## Metabolites identified in serum of pregnant mice during mid-to-late gestation

Blood was collected by heart puncture from pregnant mice with normal blood glucose between embryonic days 10.5 and 18.5, at the end of a 3-hour tail-vein infusion of 13C-labelled glucose that followed an overnight fast. Serum was extracted in cold methanol, analysed by HILIC LC-MS/MS, and compounds were named by spectral library matching.

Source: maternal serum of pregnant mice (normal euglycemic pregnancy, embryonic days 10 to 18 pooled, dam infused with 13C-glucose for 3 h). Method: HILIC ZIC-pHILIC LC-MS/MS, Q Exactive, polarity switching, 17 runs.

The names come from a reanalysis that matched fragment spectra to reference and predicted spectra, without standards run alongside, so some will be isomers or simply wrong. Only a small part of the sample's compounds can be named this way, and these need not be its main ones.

Compound,Runs identified in
Arginine,17/17
Citrulline,17/17
Glutamine,17/17
Histidine,17/17
Homoarginine,17/17
Methionine,17/17
N-Methyllysine,17/17
Phenylalanine,17/17
Proline,17/17
Tyrosine,17/17
Creatine,16/17
Cystine,16/17
Indolelactic acid,15/17
Methionine sulfoxide,15/17
N1-Methyl-2-pyridone-5-carboxamide,15/17
Pantothenic acid,14/17
Nicotinamide,13/17
Citric acid,11/17
Ergothioneine,10/17
Kynurenine,10/17
N-Monomethylarginine,10/17
Pseudouridine,10/17
Choline,9/17
N-Acetylhistidine,9/17
Glutamic acid,8/17
Phosphocholine,8/17
Corticosterone,7/17
Serine,6/17
3-Methylhistidine,5/17
Cystathionine,4/17
Uric acid,4/17
N-Acetylglutamic acid,3/17
S-Adenosylhomocysteine,2/17

Circulating amino acids and their derivatives make up much of the list, including citrulline, cystine, kynurenine and indolelactic acid, a tryptophan metabolite often made by gut bacteria. Corticosterone, the main glucocorticoid in rodents, is also identified. Histidine and histidine-derived compounds such as N-acetylhistidine and 3-methylhistidine are present.